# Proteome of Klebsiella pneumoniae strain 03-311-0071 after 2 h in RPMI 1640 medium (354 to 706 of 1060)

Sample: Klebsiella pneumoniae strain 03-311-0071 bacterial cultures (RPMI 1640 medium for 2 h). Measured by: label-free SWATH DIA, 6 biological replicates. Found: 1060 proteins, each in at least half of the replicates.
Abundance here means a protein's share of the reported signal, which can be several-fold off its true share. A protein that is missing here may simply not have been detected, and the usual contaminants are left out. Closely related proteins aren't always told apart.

354. 3-hydroxy-5-phosphonooxypentane-2,4-dione thiolase (lsrF)  590 ppm
355. ATP-dependent Clp protease ATP-binding subunit ClpA (clpA)  590 ppm
356. Cell division protein ZapB (zapB)  590 ppm
357. Urocanate hydratase (hutU)  590 ppm
358. ferric iron uptake transcriptional regulator (fur)  580 ppm
359. ACP S-malonyltransferase (fabD)  580 ppm
360. Grx4 family monothiol glutaredoxin (KPK_2356)  580 ppm
361. protoheme IX biogenesis protein HemY (hemY)  570 ppm
362. alpha-2-macroglobulin family protein (KPK_1269)  570 ppm
363. 3'(2'),5'-bisphosphate nucleotidase CysQ (cysQ)  570 ppm
364. divisome-associated lipoprotein YraP (KPK_0565)  560 ppm
365. 1,4-alpha-glucan branching enzyme (glgB)  560 ppm
366. NADH-quinone oxidoreductase subunit NuoF (nuoF)  550 ppm
367. DUF1471 domain-containing protein (KPK_0334)  550 ppm
368. Proline--tRNA ligase (proS)  550 ppm
369. quinone oxidoreductase (qor)  550 ppm
370. Cell division topological specificity factor (minE)  540 ppm
371. ATP-dependent RNA helicase RhlB (rhlB)  540 ppm
372. YdeI family stress tolerance OB fold protein (KPK_2525)  540 ppm
373. Phenylalanine--tRNA ligase alpha subunit (pheS)  530 ppm
374. threonylcarbamoyl-AMP synthase (KPK_3176)  530 ppm
375. Glutamate-1-semialdehyde 2,1-aminomutase (hemL)  530 ppm
376. phenylacetic acid degradation bifunctional protein PaaZ (maoC)  520 ppm
377. purine nucleoside phosphoramidase (hinT)  520 ppm
378. penicillin-binding protein activator LpoB (lpoB)  510 ppm
379. outer membrane channel protein TolC (tolC)  510 ppm
380. aldo/keto reductase (KPK_4313)  510 ppm
381. aldehyde dehydrogenase family protein (feaB)  510 ppm
382. Glutamate--tRNA ligase (gltX)  510 ppm
383. Ribosome-recycling factor (frr)  510 ppm
384. zinc ribbon-containing protein (KPK_3898)  510 ppm
385. cellulose biosynthesis cyclic di-GMP-binding regulatory protein BcsB (bcsB)  510 ppm
386. Chaperone protein DnaJ (dnaJ)  500 ppm
387. cytochrome b562 (cybC)  490 ppm
388. Protein translocase subunit SecA (secA)  490 ppm
389. UMP kinase (pyrH)  490 ppm
390. histidine ABC transporter substrate-binding protein HisJ (hisJ)  490 ppm
391. cytochrome o ubiquinol oxidase subunit II (cyoA)  490 ppm
392. outer membrane protein assembly factor BamB (bamB)  490 ppm
393. single-stranded DNA-binding protein SSB1 (ssb)  490 ppm
394. Histidine ammonia-lyase (hutH)  490 ppm
395. glucose-1-phosphatase (yihX)  490 ppm
396. Peptide deformylase (def)  480 ppm
397. branched-chain amino acid transaminase (ilvE)  480 ppm
398. outer membrane protein assembly factor BamC (bamC)  480 ppm
399. DNA topoisomerase (ATP-hydrolyzing) subunit B (gyrB)  480 ppm
400. 2-hydroxyhepta-2,4-diene-1,7-dioate isomerase, partial (KPK_4832)  470 ppm
401. Acyl carrier protein (acpP)  470 ppm
402. D-hexose-6-phosphate mutarotase (KPK_3248)  470 ppm
403. 3-oxoacyl-ACP reductase FabG (KPK_3956)  470 ppm
404. sugar ABC transporter substrate-binding protein (KPK_4079)  470 ppm
405. antibiotic biosynthesis monooxygenase (KPK_0679)  470 ppm
406. D-lactate dehydrogenase (dld)  470 ppm
407. N-succinylarginine dihydrolase (astB)  470 ppm
408. DUF1471 domain-containing protein (KPK_2933)  470 ppm
409. Peptidase T (pepT)  460 ppm
410. glycine cleavage system aminomethyltransferase GcvT (gcvT)  460 ppm
411. Small ribosomal subunit protein uS13 (rpsM)  460 ppm
412. RNA polymerase sigma factor RpoD (rpoD)  460 ppm
413. Large ribosomal subunit protein bL33 (rpmG)  460 ppm
414. Pole-localizer protein TmaR (tmaR)  460 ppm
415. 3,4-dihydroxyphenylacetate 2,3-dioxygenase (hpaD)  460 ppm
416. VOC family metalloprotein YjdN (KPK_5166)  460 ppm
417. glutathione synthase (gshB)  450 ppm
418. Glutamine--tRNA ligase (glnS)  450 ppm
419. Large ribosomal subunit protein bL19 (rplS)  450 ppm
420. Leucine--tRNA ligase (leuS)  450 ppm
421. Phosphatidylserine decarboxylase proenzyme (psd)  440 ppm
422. D-cysteine desulfhydrase (dcyD)  440 ppm
423. DNA topoisomerase (ATP-hydrolyzing) subunit A (gyrA)  440 ppm
424. oligopeptidase A (prlC)  440 ppm
425. DUF413 domain-containing protein (KPK_5416)  440 ppm
426. metalloprotease (KPK_0741)  430 ppm
427. ABC transporter substrate-binding protein (KPK_1600)  430 ppm
428. PTS N-acetyl glucosamine transporter subunit IIABC (nagE)  430 ppm
429. oxidoreductase (KPK_1731)  430 ppm
430. Bifunctional purine biosynthesis protein PurH (purH)  430 ppm
431. kinase inhibitor (KPK_3775)  430 ppm
432. Glucokinase (glk)  430 ppm
433. Cytoskeleton protein RodZ (rodZ)  430 ppm
434. Fe-S cluster assembly ATPase SufC (sufC)  420 ppm
435. NAD-dependent malic enzyme (maeA)  410 ppm
436. ATP synthase epsilon chain (atpC)  410 ppm
437. carbamoyl-phosphate synthase small subunit (carA)  410 ppm
438. DNA-directed RNA polymerase subunit omega (rpoZ)  410 ppm
439. 2,3-dehydroadipyl-CoA hydratase (paaF)  410 ppm
440. glutathione S-transferase family protein (KPK_0581)  410 ppm
441. Methionine--tRNA ligase (metG)  410 ppm
442. PTS glucose transporter subunit IIBC (ptsG)  410 ppm
443. nitrate reductase subunit beta (narH)  410 ppm
444. Small ribosomal subunit protein uS14 (rpsN)  400 ppm
445. thioredoxin-disulfide reductase (trxB)  400 ppm
446. nitrate reductase subunit alpha (narZ)  400 ppm
447. Transcriptional regulator SlyA (slyA)  400 ppm
448. polysaccharide biosynthesis tyrosine autokinase (etk)  400 ppm
449. Arginine--tRNA ligase (argS)  400 ppm
450. Esterase FrsA (frsA)  390 ppm
451. Inosose dehydratase (iolE)  390 ppm
452. murein transglycosylase (KPK_4767)  390 ppm
453. 4-hydroxy-3-methylbut-2-en-1-yl diphosphate synthase (flavodoxin) (ispG)  390 ppm
454. preprotein translocase subunit YajC (yajC)  390 ppm
455. ATP synthase subunit delta (atpH)  390 ppm
456. Glyoxylate/hydroxypyruvate reductase B (ghrB)  390 ppm
457. YicC family protein (KPK_0104)  380 ppm
458. glucose/quinate/shikimate family membrane-bound PQQ-dependent dehydrogenase (gcd)  380 ppm
459. tRNA-modifying protein YgfZ (KPK_0772)  370 ppm
460. RNA polymerase-binding protein DksA (dksA)  370 ppm
461. ClpXP protease specificity-enhancing factor (sspB)  370 ppm
462. DUF1795 domain-containing protein (dcrB)  370 ppm
463. acetyl-CoA carboxylase biotin carboxyl carrier protein (accB)  360 ppm
464. bifunctional aspartate kinase/homoserine dehydrogenase I (thrA)  360 ppm
465. PTS mannose transporter subunit IID (manZ)  360 ppm
466. ATP-dependent Clp endopeptidase proteolytic subunit ClpP (clpP)  360 ppm
467. oxidoreductase (KPK_0309)  360 ppm
468. beta-ketoacyl-ACP synthase II (fabF)  350 ppm
469. cytochrome o ubiquinol oxidase subunit I (cyoB)  350 ppm
470. rhodanese-like domain-containing protein (KPK_0140)  350 ppm
471. Cytidylate kinase (cmk)  350 ppm
472. aldo/keto reductase family oxidoreductase (KPK_0840)  350 ppm
473. ATP-dependent Clp protease ATP-binding subunit ClpX (clpX)  340 ppm
474. 3-isopropylmalate dehydratase large subunit (leuC)  340 ppm
475. succinate dehydrogenase/fumarate reductase iron-sulfur subunit (frdB)  340 ppm
476. NADH-quinone oxidoreductase subunit B (nuoB)  340 ppm
477. phosphodiesterase (KPK_1457)  340 ppm
478. Uncharacterized protein (KPK_1131)  330 ppm
479. murein hydrolase activator NlpD (nlpD)  330 ppm
480. DNA ligase (ligA)  330 ppm
481. DUF1090 domain-containing protein (KPK_0586)  330 ppm
482. Histidine--tRNA ligase (hisS)  330 ppm
483. Phosphoribosylaminoimidazole-succinocarboxamide synthase (purC)  330 ppm
484. glutathione transferase GstA (gst)  330 ppm
485. peptidylprolyl isomerase (fklB)  330 ppm
486. glycerol dehydrogenase (gldA)  330 ppm
487. Glycine dehydrogenase (decarboxylating) (gcvP)  320 ppm
488. Phosphoheptose isomerase (gmhA)  320 ppm
489. 3-hydroxydecanoyl-[acyl-carrier-protein] dehydratase (fabA)  320 ppm
490. L-2-hydroxyglutarate oxidase (lhgD)  320 ppm
491. DUF2498 family protein (KPK_3168)  320 ppm
492. major outer membrane lipoprotein (lpp)  320 ppm
493. Erythronate-4-phosphate dehydrogenase (pdxB)  320 ppm
494. Gamma-glutamyl phosphate reductase (proA)  320 ppm
495. leucine-responsive transcriptional regulator Lrp (lrp)  310 ppm
496. 2-(1,2-epoxy-1,2-dihydrophenyl)acetyl-CoA isomerase (paaG)  310 ppm
497. cystathionine gamma-synthase (metB)  310 ppm
498. GTPase Obg (obg)  310 ppm
499. curved DNA-binding protein (cbpA)  310 ppm
500. fructosamine kinase family protein (KPK_2132)  310 ppm
501. nucleoside diphosphate kinase regulator (rnk)  310 ppm
502. Methionyl-tRNA formyltransferase (fmt)  310 ppm
503. Inositol 2-dehydrogenase (iolG)  310 ppm
504. arginine N-succinyltransferase (astA)  310 ppm
505. PTS sugar transporter subunit IIB (KPK_5305)  310 ppm
506. molybdopterin adenylyltransferase (mog)  300 ppm
507. ketoacyl-ACP synthase III (fabH)  300 ppm
508. glutathione S-transferase (KPK_0156)  300 ppm
509. small-conductance mechanosensitive channel MscS (mscS)  300 ppm
510. aspartate carbamoyltransferase regulatory subunit (pyrI)  300 ppm
511. acetyl-CoA C-acyltransferase FadA (fadA)  300 ppm
512. Probable lipid kinase YegS-like (KPK_1632)  300 ppm
513. SPFH/Band 7/PHB domain protein (KPK_4213)  290 ppm
514. YgdI/YgdR family lipoprotein (KPK_0872)  290 ppm
515. PLP-dependent cysteine synthase family protein (cds1)  290 ppm
516. ribosome biogenesis GTPase Der (engA)  290 ppm
517. SDR family oxidoreductase (KPK_5064)  290 ppm
518. lysine/arginine/ornithine ABC transporter substrate-binding protein ArgT (argT)  290 ppm
519. LysM peptidoglycan-binding domain-containing protein (KPK_2186)  290 ppm
520. sugar phosphatase (yfbT)  290 ppm
521. 3-hydroxyacyl-[acyl-carrier-protein] dehydratase FabZ (fabZ)  280 ppm
522. aldo/keto reductase (KPK_4058)  280 ppm
523. isoprenoid biosynthesis glyoxalase ElbB (elbB)  280 ppm
524. Ubiquinone/menaquinone biosynthesis C-methyltransferase UbiE (ubiE)  280 ppm
525. penicillin-binding protein activator (lpoA)  280 ppm
526. Phosphoenolpyruvate carboxylase (ppc)  280 ppm
527. Elongation factor 4 (lepA)  280 ppm
528. LPS assembly lipoprotein LptE (lptE)  270 ppm
529. Phosphoribosylformylglycinamidine cyclo-ligase (purM)  270 ppm
530. AMP nucleosidase (amn)  270 ppm
531. Peptidyl-tRNA hydrolase (pth)  270 ppm
532. Fatty acid oxidation complex subunit alpha (fadJ)  270 ppm
533. Outer membrane protein assembly factor BamA (bamA)  270 ppm
534. polyphosphate kinase 1 (ppk)  270 ppm
535. ribulose-phosphate 3-epimerase (rpe)  270 ppm
536. ATP-dependent RNA helicase SrmB (srmB)  270 ppm
537. DUF853 domain-containing protein (KPK_4999)  270 ppm
538. ribonucleoside-diphosphate reductase subunit alpha (nrdA)  260 ppm
539. MetQ/NlpA family lipoprotein (KPK_2150)  260 ppm
540. envelope stress response regulator transcription factor CpxR (cpxR)  260 ppm
541. MOSC domain-containing protein (KPK_3593)  260 ppm
542. stationary-phase-induced ribosome-associated protein (KPK_2509)  260 ppm
543. VOC family protein (KPK_2402)  260 ppm
544. UDP-N-acetylmuramate:L-alanyl-gamma-D-glutamyl-meso-diaminopimelate ligase (mpl)  260 ppm
545. serine-type D-Ala-D-Ala carboxypeptidase (dacA)  260 ppm
546. Small ribosomal subunit protein uS12 (rpsL)  250 ppm
547. mannose-1-phosphate guanylyltransferase/mannose-6-phosphate isomerase (cpsB_2)  250 ppm
548. Bifunctional protein GlmU (glmU)  250 ppm
549. excinuclease ABC subunit UvrA (uvrA)  250 ppm
550. formate dehydrogenase-N subunit alpha (fdoG)  250 ppm
551. tetratricopeptide repeat protein (KPK_1277)  250 ppm
552. recombinase (parM)  240 ppm
553. sensor domain-containing diguanylate cyclase (KPK_1739)  240 ppm
554. Dihydroxy-acid dehydratase (ilvD)  240 ppm
555. amidophosphoribosyltransferase (purF)  240 ppm
556. DUF3251 domain-containing protein (KPK_4320)  240 ppm
557. spermidine/putrescine ABC transporter substrate-binding protein PotF (potF)  240 ppm
558. NAD(P)-dependent alcohol dehydrogenase (KPK_4982)  240 ppm
559. PhoH family protein (KPK_3888)  240 ppm
560. metalloprotease PmbA (pmbA)  240 ppm
561. 5-(carboxyamino)imidazole ribonucleotide mutase (purE)  240 ppm
562. aldo/keto reductase family oxidoreductase (ydhF)  240 ppm
563. ribosome hibernation promoting factor (yfiA)  240 ppm
564. autoinducer 2 ABC transporter substrate-binding protein (KPK_5471)  240 ppm
565. methionine synthase (KPK_2168)  230 ppm
566. TIGR01777 family protein (KPK_1452)  230 ppm
567. Glyoxylate/hydroxypyruvate reductase A (ghrA)  230 ppm
568. aspartate-semialdehyde dehydrogenase (asd)  230 ppm
569. Sec-independent protein translocase subunit TatA (tatA)  230 ppm
570. carbonic anhydrase (KPK_2327)  230 ppm
571. Cysteine desulfurase IscS (iscS)  230 ppm
572. protein translocase subunit SecD (secD)  230 ppm
573. alanine racemase (alr_1)  230 ppm
574. L,D-transpeptidase (ybiS)  230 ppm
575. alkyl hydroperoxide reductase subunit F (ahpF)  220 ppm
576. envelope stress response activation lipoprotein NlpE (cutF)  220 ppm
577. ATP-dependent protease subunit HslV (hslV)  220 ppm
578. Rho-binding antiterminator (rof)  220 ppm
579. UDP-glucose 4-epimerase GalE (galE)  220 ppm
580. UPF0227 protein KPK_3451 (KPK_3451)  220 ppm
581. thiol:disulfide interchange protein DsbA (dsbA)  220 ppm
582. outer membrane protein assembly factor BamD (bamD)  220 ppm
583. phospholipid-binding protein MlaC (ttg2D)  220 ppm
584. phenolic acid decarboxylase (padC)  220 ppm
585. Putative lipoprotein (KPK_4287)  210 ppm
586. riboflavin synthase subunit alpha (ribE)  210 ppm
587. catabolite repressor/activator (fruR)  210 ppm
588. spermidine/putrescine ABC transporter substrate-binding protein PotD (potD)  210 ppm
589. redox-regulated ATPase YchF (engD)  210 ppm
590. cupin domain-containing protein (KPK_3417)  210 ppm
591. porin OmpC (ompC)  210 ppm
592. SDR family oxidoreductase (KPK_0236)  210 ppm
593. DUF2076 domain-containing protein (KPK_4356)  210 ppm
594. ribonucleotide-diphosphate reductase subunit beta (nrdB)  210 ppm
595. Dyp-type peroxidase (KPK_1363)  210 ppm
596. Fe/S biogenesis protein NfuA (nfuA)  210 ppm
597. dihydroxyacetone kinase subunit DhaK (dhaK)  210 ppm
598. UPF0482 protein KPK_2871 (KPK_2871)  210 ppm
599. MmcQ/YjbR family DNA-binding protein (KPK_5231)  210 ppm
600. NAD(P)-dependent alcohol dehydrogenase (KPK_2328)  200 ppm
601. nitrite reductase large subunit (nirB)  200 ppm
602. lysine--tRNA ligase (lysS)  200 ppm
603. shikimate kinase AroK (aroK)  200 ppm
604. Protein-export protein SecB (secB)  200 ppm
605. carboxypeptidase M32 (KPK_2885)  200 ppm
606. LPS assembly protein LptD (imp)  200 ppm
607. PTS IIA-like nitrogen regulatory protein PtsN (ptsN)  200 ppm
608. nuclear transport factor 2 family protein (KPK_0063)  200 ppm
609. elongation factor G (fusA_2)  200 ppm
610. Xaa-Pro aminopeptidase (pepP)  190 ppm
611. Probable transcriptional regulatory protein KPK_1906 (KPK_1906)  190 ppm
612. Na(+)-translocating NADH-quinone reductase subunit A (nqrA)  190 ppm
613. phosphomannomutase (cpsG_2)  190 ppm
614. oxidoreductase (KPK_1748)  190 ppm
615. phosphoribosylamine--glycine ligase (purD)  190 ppm
616. fumarate hydratase (fumA)  190 ppm
617. Deoxyribose-phosphate aldolase (deoC)  190 ppm
618. lipopolysaccharide ABC transporter substrate-binding protein LptA (lptA)  190 ppm
619. long-chain-fatty-acid--CoA ligase FadD (fadD)  190 ppm
620. amino acid ABC transporter ATP-binding protein (gltL)  190 ppm
621. N-acetyltransferase (KPK_0809)  190 ppm
622. tryptophan--tRNA ligase (trpS)  190 ppm
623. carboxy terminal-processing peptidase (prc)  190 ppm
624. 2,3-bisphosphoglycerate-independent phosphoglycerate mutase (gpmI)  180 ppm
625. tRNA/rRNA methyltransferase (KPK_1217)  180 ppm
626. putative acyl-CoA thioester hydrolase (KPK_3782)  180 ppm
627. NADH-quinone oxidoreductase subunit NuoE (nuoE)  180 ppm
628. alanine transaminase (KPK_1404)  180 ppm
629. RNA-binding transcriptional accessory protein (KPK_0339)  180 ppm
630. Transcription antitermination protein NusB (nusB)  180 ppm
631. NADH-quinone oxidoreductase subunit NuoA (nuoA)  180 ppm
632. biotin-dependent carboxyltransferase family protein (KPK_3847)  180 ppm
633. translation initiation factor IF-1 (infA)  180 ppm
634. two-component system response regulator NarL (narL)  180 ppm
635. glyoxylate bypass operon transcriptional repressor IclR (iclR)  170 ppm
636. 3-ketoacyl-CoA thiolase (fadI)  170 ppm
637. peptidylprolyl isomerase A (ppiA)  170 ppm
638. anti-sigma factor antagonist (KPK_3564)  170 ppm
639. 3-hydroxyacyl-CoA dehydrogenase (paaH)  170 ppm
640. bifunctional phosphopantothenoylcysteine decarboxylase/phosphopantothenate--cysteine ligase CoaBC (coaBC)  170 ppm
641. Fe-S cluster assembly protein SufD (sufD)  170 ppm
642. Bifunctional protein FolD (folD)  170 ppm
643. signal recognition particle protein (ffh)  170 ppm
644. lysine decarboxylase CadA (KPK_4092)  170 ppm
645. DNA polymerase I (polA)  170 ppm
646. iron-containing redox enzyme family protein (KPK_2618)  170 ppm
647. D-alanine--D-alanine ligase (ddlA)  170 ppm
648. glutamate synthase large subunit (gltB)  170 ppm
649. intermembrane transport protein PqiB (KPK_3588)  170 ppm
650. Cysteine--tRNA ligase (cysS)  170 ppm
651. phosphoglycerate dehydrogenase (serA)  170 ppm
652. Homeobox protein (KPK_3812)  170 ppm
653. cold shock-like protein CspE (cspE)  160 ppm
654. Iron-sulfur cluster repair protein YtfE (ytfE)  160 ppm
655. peptidyl-dipeptidase Dcp (dcp)  160 ppm
656. Integration host factor subunit beta (ihfB)  160 ppm
657. Stress-induced acidophilic repeat motif-containing protein (KPK_3342)  160 ppm
658. Nucleoid-associated protein KPK_1538 (KPK_1538)  160 ppm
659. lipopolysaccharide ABC transporter ATP-binding protein (lptB)  160 ppm
660. DUF2756 family protein (KPK_0305)  160 ppm
661. exopolyphosphatase (ppx)  160 ppm
662. membrane integrity-associated transporter subunit PqiC (KPK_3587)  160 ppm
663. aromatic amino acid transaminase (tyrB)  160 ppm
664. bifunctional UDP-sugar hydrolase/5'-nucleotidase (ushA)  160 ppm
665. PTS fructose transporter subunit IIBC (fruA)  160 ppm
666. type 3 dihydrofolate reductase (folA)  160 ppm
667. cytosine deaminase (codA)  150 ppm
668. transcriptional regulator RcsB (rcsB)  150 ppm
669. Glucans biosynthesis glucosyltransferase H (mdoH)  150 ppm
670. Porphobilinogen deaminase (hemC)  150 ppm
671. 2-hydroxyhepta-2,4-diene-1,7-dioate isomerase (KPK_4831)  150 ppm
672. 3-dehydroquinate synthase (aroB)  150 ppm
673. Arc family DNA-binding protein (KPK_4261)  150 ppm
674. 3D-(3,5/4)-trihydroxycyclohexane-1,2-dione acylhydrolase (decyclizing) (KPK_4991)  150 ppm
675. GNAT family N-acetyltransferase (KPK_4097)  150 ppm
676. ADP-heptose--LPS heptosyltransferase RfaF (rfaF)  150 ppm
677. two-component system response regulator PhoP (phoP)  150 ppm
678. beta-barrel assembly-enhancing protease (bepA)  150 ppm
679. bifunctional glycosyl transferase/transpeptidase (mrcB)  150 ppm
680. metalloprotease TldD (tldD)  140 ppm
681. formyltetrahydrofolate deformylase (purU)  140 ppm
682. N-acetyltransferase (KPK_0560)  140 ppm
683. DNA-binding protein StpA (stpA)  140 ppm
684. Fe-S cluster assembly scaffold IscU (iscU)  140 ppm
685. cell division protein FtsA (ftsA)  140 ppm
686. DUF1971 domain-containing protein (KPK_1979)  140 ppm
687. Betaine aldehyde dehydrogenase (betB)  140 ppm
688. Putative phosphoenolpyruvate synthase regulatory protein (KPK_2157)  140 ppm
689. ABC transporter substrate-binding protein (KPK_2529)  140 ppm
690. Glutamate--cysteine ligase (gshA)  140 ppm
691. dienelactone hydrolase family protein (KPK_5347)  140 ppm
692. pyrroline-5-carboxylate reductase (proC)  140 ppm
693. Acetylglutamate kinase (argB)  140 ppm
694. Cell division protein ZapA (zapA)  140 ppm
695. FAD assembly factor SdhE (KPK_0773)  140 ppm
696. CoA-acylating methylmalonate-semialdehyde dehydrogenase (mmsA)  140 ppm
697. DUF406 family protein (KPK_1414)  130 ppm
698. Imidazolonepropionase (hutI)  130 ppm
699. Adenosine deaminase (add)  130 ppm
700. branched-chain amino acid ABC transporter substrate-binding protein (livJ)  130 ppm
701. Dihydroorotate dehydrogenase (quinone) (pyrD)  130 ppm
702. GTP cyclohydrolase 1 (folE)  130 ppm
703. protein lysine acetyltransferase (KPK_1214)  130 ppm
704. multifunctional acyl-CoA thioesterase I/protease I/lysophospholipase L1 (tesA)  130 ppm
705. alcohol dehydrogenase (yqhD)  130 ppm
706. NAD(P)-dependent alcohol dehydrogenase (areB)  130 ppm